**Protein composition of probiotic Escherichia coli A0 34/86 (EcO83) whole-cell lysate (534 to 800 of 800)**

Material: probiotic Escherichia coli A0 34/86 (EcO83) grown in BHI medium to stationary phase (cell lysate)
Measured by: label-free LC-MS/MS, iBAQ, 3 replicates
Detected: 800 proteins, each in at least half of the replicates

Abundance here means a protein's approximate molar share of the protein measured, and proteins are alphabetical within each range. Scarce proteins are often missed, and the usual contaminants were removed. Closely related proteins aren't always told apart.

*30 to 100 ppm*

| gene | protein id | protein name |
| --- | --- | --- |
| accC | P24182 | Biotin carboxylase |
| accD | P0A9Q5 | Acetyl-coenzyme A carboxylase carboxyl transferase subunit beta |
| acnB | P36683 | Aconitate hydratase B |
| adhP | P39451 | Alcohol dehydrogenase, propanol-preferring |
| aphA | P0AE22 | Class B acid phosphatase |
| aroA | P0A6D3 | 3-phosphoshikimate 1-carboxyvinyltransferase |
| bepA | P66948 | Beta-barrel assembly-enhancing protease |
| carA | P0A6F1 | Carbamoyl phosphate synthase small chain |
| carB | P00968 | Carbamoyl phosphate synthase large chain |
| codA | P25524 | Cytosine deaminase |
| crp | P0ACJ8 | DNA-binding transcriptional dual regulator CRP |
| cysJ | P38038 | Sulfite reductase [NADPH] flavoprotein alpha-component |
| cysM | P16703 | Cysteine synthase B |
| dadX | P29012 | Alanine racemase, catabolic |
| dapE | P0AED7 | Succinyl-diaminopimelate desuccinylase |
| dld | P06149 | Quinone-dependent D-lactate dehydrogenase |
| dppA | P23847 | Dipeptide-binding protein |
| epd | P0A9B6 | D-erythrose-4-phosphate dehydrogenase |
| fdoH | P0AAJ5 | Formate dehydrogenase-O iron-sulfur subunit |
| fecB | P15028 | Fe(3+) dicitrate-binding periplasmic protein FecB |
| fimC | P31697 | Chaperone protein FimC |
| fucO | P0A9S1 | Lactaldehyde reductase |
| fumA | P0AC33 | Fumarate hydratase class I, aerobic |
| gdhA | P00370 | NADP-specific glutamate dehydrogenase |
| glgC | P0A6V1 | Glucose-1-phosphate adenylyltransferase |
| glnS | P00962 | Glutamine--tRNA ligase |
| gltB | P09831 | Glutamate synthase [NADPH] large chain |
| gltD | P09832 | Glutamate synthase [NADPH] small chain |
| glyQ | P00960 | Glycine--tRNA ligase alpha subunit |
| glyS | P00961 | Glycine--tRNA ligase beta subunit |
| gpsA | P0A6S7 | Glycerol-3-phosphate dehydrogenase [NAD(P)+] |
| hemX | P09127 | Protein HemX |
| hflK | P0ABC7 | Modulator of FtsH protease HflK |
| hybC | P0ACE0 | Hydrogenase-2 large chain |
| ibpA | P0C054 | Small heat shock protein IbpA |
| infB | P0A705 | Translation initiation factor IF-2 |
| iscA | P0AAC8 | Iron-binding protein IscA |
| kbp | P0ADE6 | Potassium binding protein Kbp |
| livJ | P0AD96 | Leu/Ile/Val-binding protein |
| lplA | P32099 | Lipoate-protein ligase A |
| lptD | P31554 | LPS-assembly protein LptD |
| menB | P0ABU0 | 1,4-dihydroxy-2-naphthoyl-CoA synthase |
| mukE | P22524 | Chromosome partition protein MukE |
| nagE | P09323 | PTS system N-acetylglucosamine-specific EIICBA component |
| nrdA | P00452 | Ribonucleoside-diphosphate reductase 1 subunit alpha |
| nuoC | P33599 | NADH-quinone oxidoreductase subunit C/D |
| nupC | P0AFF2 | Nucleoside permease NupC |
| ompR | P0AA16 | DNA-binding dual transcriptional regulator OmpR |
| pepA | P68767 | Cytosol aminopeptidase |
| potF | P31133 | Putrescine-binding periplasmic protein PotF |
| ppsA | P23538 | Phosphoenolpyruvate synthase |
| pqqL | P31828 | Probable zinc protease PqqL |
| prs | P0A717 | Ribose-phosphate pyrophosphokinase |
| purD | P15640 | Phosphoribosylamine--glycine ligase |
| purH | P15639 | Bifunctional purine biosynthesis protein PurH |
| pyrE | P0A7E3 | Orotate phosphoribosyltransferase |
| rdgB | P52061 | dITP/XTP pyrophosphatase |
| rho | P0AG30 | Transcription termination factor Rho |
| rimM | P0A7X6 | Ribosome maturation factor RimM |
| rlmI | P75876 | Ribosomal RNA large subunit methyltransferase I |
| rplB | P60422 | Large ribosomal subunit protein uL2 |
| rplO | P02413 | Large ribosomal subunit protein uL15 |
| rpsC | P0A7V3 | Small ribosomal subunit protein uS3 |
| sseB | P0AFZ1 | Protein SseB |
| sucB | P0AFG6 | Dihydrolipoyllysine-residue succinyltransferase component of 2-oxoglutarate dehydrogenase complex |
| talA | P0A867 | Transaldolase A |
| thiI | P77718 | tRNA sulfurtransferase |
| tldD | P0AGG8 | Metalloprotease TldD |
| trpS | P00954 | Tryptophan--tRNA ligase |
| tyrS | P0AGJ9 | Tyrosine--tRNA ligase |
| ubiE | P0A887 | Ubiquinone/menaquinone biosynthesis C-methyltransferase UbiE |
| uidA | P05804 | Beta-glucuronidase |
| yafC | P30864 | Uncharacterized HTH-type transcriptional regulator YafC |
| yajL | Q46948 | Protein/nucleic acid deglycase 3 |
| ycfH | P0AFQ7 | Uncharacterized metal-dependent hydrolase YcfH |
| yciI | P0AB55 | Protein YciI |
| yciO | P0AFR4 | Uncharacterized protein YciO |
| ydbK | P52647 | Probable pyruvate-flavodoxin oxidoreductase |
| ydgJ | P77376 | Uncharacterized oxidoreductase YdgJ |
| yeaY | P0AA91 | Uncharacterized lipoprotein YeaY |
| yfcD | P65556 | Uncharacterized Nudix hydrolase YfcD |
| ygdR | P65294 | Uncharacterized lipoprotein YgdR |
| ygfZ | P0ADE8 | tRNA-modifying protein YgfZ |
| yibN | P0AG27 | Uncharacterized protein YibN |
| yicC | P23839 | Endoribonuclease YicC |
| yidA | P0A8Y5 | Sugar phosphatase YidA |
| yjaG | P32680 | Uncharacterized protein YjaG |
| yjjA | P18390 | Uncharacterized protein YjjA |
| ynjE | P78067 | Thiosulfate sulfurtransferase YnjE |
| ypfJ | P64429 | Uncharacterized protein YpfJ |
| yqcA | P65367 | Flavodoxin YqcA |
| yqjG | P42620 | Glutathionyl-hydroquinone reductase YqjG |
| ytfJ | P39187 | Uncharacterized protein YtfJ |

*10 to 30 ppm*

| symbol | protein id | protein |
| --- | --- | --- |
| accA | P0ABD5 | Acetyl-coenzyme A carboxylase carboxyl transferase subunit alpha |
| aceA | P0A9G6 | Isocitrate lyase |
| aceB | P08997 | Malate synthase A |
| acnA | P25516 | Aconitate hydratase A |
| agp | P19926 | Glucose-1-phosphatase |
| alsB | P39265 | D-allose-binding periplasmic protein |
| amiB | P26365 | N-acetylmuramoyl-L-alanine amidase AmiB |
| amyA | P26612 | Cytoplasmic alpha-amylase |
| argH | P11447 | Argininosuccinate lyase |
| astB | P76216 | N-succinylarginine dihydrolase |
| bipA | P0DTT0 | Large ribosomal subunit assembly factor BipA |
| clpA | P0ABH9 | ATP-dependent Clp protease ATP-binding subunit ClpA |
| cmk | P0A6I0 | Cytidylate kinase |
| cpxP | P0AE85 | Periplasmic protein CpxP |
| csdA | Q46925 | Cysteine desulfurase CsdA |
| cydB | P0ABK2 | Cytochrome bd-I ubiquinol oxidase subunit 2 |
| cyoB | P0ABI8 | Cytochrome bo(3) ubiquinol oxidase subunit 1 |
| cysI | P17846 | Sulfite reductase [NADPH] hemoprotein beta-component |
| dacC | P08506 | D-alanyl-D-alanine carboxypeptidase DacC |
| damX | P11557 | Cell division protein DamX |
| dgt | P15723 | Deoxyguanosinetriphosphate triphosphohydrolase |
| dsbG | P77202 | Thiol:disulfide interchange protein DsbG |
| endA | P25736 | Endonuclease-1 |
| fdhE | P13024 | Protein FdhE |
| fdoG | P32176 | Formate dehydrogenase-O major subunit |
| flu | P39180 | Antigen 43 |
| frsA | P04335 | Esterase FrsA |
| fruA | P20966 | PTS system fructose-specific EIIB'BC component |
| ftsP | P26648 | Cell division protein FtsP |
| ftsY | P10121 | Signal recognition particle receptor FtsY |
| glcB | P37330 | Malate synthase G |
| glsA1 | P77454 | Glutaminase 1 |
| grxB | P0AC59 | Glutaredoxin 2 |
| gshA | P0A6W9 | Glutamate--cysteine ligase |
| guaA | P04079 | GMP synthase [glutamine-hydrolyzing] |
| helD | P15038 | DNA helicase IV |
| hemC | P06983 | Porphobilinogen deaminase |
| hemY | P0ACB7 | Protein HemY |
| hisF | P60664 | Imidazole glycerol phosphate synthase subunit HisF |
| hldE | P76658 | Bifunctional protein HldE |
| hscB | P0A6L9 | Co-chaperone protein HscB |
| htpX | P23894 | Protease HtpX |
| kdsD | P45395 | Arabinose 5-phosphate isomerase KdsD |
| kefG | P0A756 | Glutathione-regulated potassium-efflux system ancillary protein KefG |
| lon | P0A9M0 | Lon protease |
| ltaE | P75823 | Low specificity L-threonine aldolase |
| manZ | P69805 | PTS system mannose-specific EIID component |
| mdoG | P33136 | Glucans biosynthesis protein G |
| metB | P00935 | Cystathionine gamma-synthase |
| miaB | P0AEI1 | tRNA-2-methylthio-N(6)-dimethylallyladenosine synthase |
| minE | P0A734 | Cell division topological specificity factor |
| mnmA | P25745 | tRNA-specific 2-thiouridylase MnmA |
| mnmE | P25522 | tRNA modification GTPase MnmE |
| mscS | P0C0S1 | Small-conductance mechanosensitive channel |
| napA | P33937 | Periplasmic nitrate reductase |
| nirB | P08201 | Nitrite reductase (NADH) large subunit |
| nlpC | P23898 | Probable endopeptidase NlpC |
| nudF | Q93K97 | ADP-ribose pyrophosphatase |
| nuoF | P31979 | NADH-quinone oxidoreductase subunit F |
| oxyR | P0ACQ4 | DNA-binding transcriptional dual regulator OxyR |
| pdxK | P40191 | Pyridoxine/pyridoxal/pyridoxamine kinase |
| ppc | P00864 | Phosphoenolpyruvate carboxylase |
| pqqU | P76115 | Pyrroloquinoline quinone transporter |
| prlF | P15373 | Antitoxin PrlF |
| proP | P0C0L7 | Proline/betaine transporter |
| pstB | P0AAH0 | Phosphate import ATP-binding protein PstB |
| purB | P0AB89 | Adenylosuccinate lyase |
| purK | P09029 | N5-carboxyaminoimidazole ribonucleotide synthase |
| purL | P15254 | Phosphoribosylformylglycinamidine synthase |
| rbsK | P0A9J6 | Ribokinase |
| rluB | P37765 | Ribosomal large subunit pseudouridine synthase B |
| rna | P21338 | Ribonuclease I |
| rne | P21513 | Ribonuclease E |
| slyA | P0A8W2 | Transcriptional regulator SlyA |
| sspB | P0AFZ3 | Stringent starvation protein B |
| sufC | P77499 | Probable ATP-dependent transporter SufC |
| suhB | P0ADG4 | Nus factor SuhB |
| tgt | P0A847 | Queuine tRNA-ribosyltransferase |
| tolQ | P0ABU9 | Tol-Pal system protein TolQ |
| wecB | P27828 | UDP-N-acetylglucosamine 2-epimerase |
| yaiW | P77562 | Uncharacterized protein YaiW |
| ybhG | P75777 | UPF0194 membrane protein YbhG |
| ybjP | P75818 | Uncharacterized lipoprotein YbjP |
| ycdY | P75915 | Chaperone protein YcdY |
| yciF | P21362 | Protein YciF |
| yedD | P31063 | Uncharacterized lipoprotein YedD |
| yeeZ | P0AD12 | Protein YeeZ |
| yffB | P24178 | Protein YffB |
| yiiM | P32157 | Protein YiiM |
| zapG | P0ADW3 | Z-ring associated protein G |
| zipA | P77173 | Cell division protein ZipA |

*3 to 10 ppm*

| gene name | accession | protein name |
| --- | --- | --- |
| acrB | P31224 | Multidrug efflux pump subunit AcrB |
| acs | P27550 | Acetyl-coenzyme A synthetase |
| adiA | P28629 | Biodegradative arginine decarboxylase |
| alaC | P77434 | Glutamate-pyruvate aminotransferase AlaC |
| argT | P09551 | Lysine/arginine/ornithine-binding periplasmic protein |
| clpX | P0A6H1 | ATP-dependent Clp protease ATP-binding subunit ClpX |
| cysQ | P22255 | 3'(2'),5'-bisphosphate nucleotidase CysQ |
| ddlB | P07862 | D-alanine--D-alanine ligase B |
| dnaJ | P08622 | Chaperone protein DnaJ |
| eptC | P0CB39 | Phosphoethanolamine transferase EptC |
| fbp | P0A993 | Fructose-1,6-bisphosphatase class 1 |
| fdnG | P24183 | Formate dehydrogenase, nitrate-inducible, major subunit |
| feoB | P33650 | Fe(2+) transporter FeoB |
| flgE | P75937 | Flagellar hook protein FlgE |
| ftsH | P0AAI3 | ATP-dependent zinc metalloprotease FtsH |
| fucI | P69922 | L-fucose isomerase |
| glgB | P07762 | 1,4-alpha-glucan branching enzyme GlgB |
| gmk | P60546 | Guanylate kinase |
| gppA | P25552 | Guanosine-5'-triphosphate,3'-diphosphate pyrophosphatase |
| gyrA | P0AES4 | DNA gyrase subunit A |
| ilvA | P04968 | L-threonine dehydratase biosynthetic IlvA |
| ivy | P0AD59 | Inhibitor of vertebrate lysozyme |
| lepA | P60785 | Elongation factor 4 |
| lpxT | P76445 | Lipid A 1-diphosphate synthase |
| lysA | P00861 | Diaminopimelate decarboxylase |
| metC | P06721 | Cystathionine beta-lyase MetC |
| mpl | P37773 | UDP-N-acetylmuramate--L-alanyl-gamma-D-glutamyl-meso-2,6-diaminoheptandioate ligase |
| msrP | P76342 | Protein-methionine-sulfoxide reductase catalytic subunit MsrP |
| mtlA | P00550 | PTS system mannitol-specific EIICBA component |
| murD | P14900 | UDP-N-acetylmuramoylalanine--D-glutamate ligase |
| narG | P09152 | Respiratory nitrate reductase 1 alpha chain |
| phoU | P0A9K7 | Phosphate-specific transport system accessory protein PhoU |
| plsB | P0A7A7 | Glycerol-3-phosphate acyltransferase |
| ppk | P0A7B1 | Polyphosphate kinase |
| proB | P0A7B5 | Glutamate 5-kinase |
| ptrA | P05458 | Protease 3 |
| pyrD | P0A7E1 | Dihydroorotate dehydrogenase (quinone) |
| qmcA | P0AA53 | Protein QmcA |
| recA | P0A7G6 | Protein RecA |
| rhlB | P0A8J8 | ATP-dependent RNA helicase RhlB |
| rodZ | P27434 | Cytoskeleton protein RodZ |
| rpoE | P0AGB6 | ECF RNA polymerase sigma-E factor |
| rsmH | P60390 | Ribosomal RNA small subunit methyltransferase H |
| rstA | P52108 | Transcriptional regulatory protein RstA |
| rsxG | P77285 | Ion-translocating oxidoreductase complex subunit G |
| secA | P10408 | Protein translocase subunit SecA |
| slt | P0AGC3 | Soluble lytic murein transglycosylase |
| solA | P40874 | N-methyl-L-tryptophan oxidase |
| speG | P0A951 | Spermidine N(1)-acetyltransferase |
| tcyP | P77529 | L-cystine transporter TcyP |
| tsr | P02942 | Methyl-accepting chemotaxis protein I |
| uxaC | P0A8G3 | Uronate isomerase |
| ybeZ | P0A9K3 | PhoH-like protein |
| yciC | P21365 | UPF0259 membrane protein YciC |
| ydcS | P76108 | Bifunctional polyhydroxybutyrate synthase / ABC transporter periplasmic binding protein |
| yghJ | P0CK95 | Putative lipoprotein AcfD homolog |
| yrdD | P45771 | Uncharacterized protein YrdD |
| zinT | P76344 | Metal-binding protein ZinT |

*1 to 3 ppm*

| symbol | accession | protein name |
| --- | --- | --- |
| appA | P07102 | Phytase AppA |
| betB | P17445 | Betaine aldehyde dehydrogenase |
| dmsA | P18775 | Dimethyl sulfoxide reductase DmsA |
| gcd | P15877 | Quinoprotein glucose dehydrogenase |
| glnQ | P10346 | Glutamine transport ATP-binding protein GlnQ |
| gsiB | P75797 | Glutathione-binding protein GsiB |
| hscA | P0A6Z1 | Chaperone protein HscA |
| metG | P00959 | Methionine--tRNA ligase |
| mnmG | P0A6U3 | tRNA uridine 5-carboxymethylaminomethyl modification enzyme MnmG |
| mukB | P22523 | Chromosome partition protein MukB |
| narH/narY | P11349 | Respiratory nitrate reductase 1 beta chain |
| nhaB | P0AFA7 | Na(+)/H(+) antiporter NhaB |
| nrdD | P28903 | Anaerobic ribonucleoside-triphosphate reductase |
| phoE | P02932 | Outer membrane porin PhoE |
| pntA | P07001 | NAD(P) transhydrogenase subunit alpha |
| sapA | Q47622 | Probable ABC transporter periplasmic-binding protein SapA |
| secG | P0AG99 | Protein-export membrane protein SecG |
| sucA | P0AFG3 | 2-oxoglutarate dehydrogenase E1 component |
| sufS | P77444 | Cysteine desulfurase |
| uxaA | P42604 | Altronate dehydratase |
| yddB | P31827 | Uncharacterized protein YddB |
| yggT | P64564 | Uncharacterized protein YggT |
| yhgF | P46837 | Protein YhgF |

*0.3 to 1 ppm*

| gene | accession | protein |
| --- | --- | --- |
| bcsZ | P37651 | Endoglucanase |
| gyrB | P0AES6 | DNA gyrase subunit B |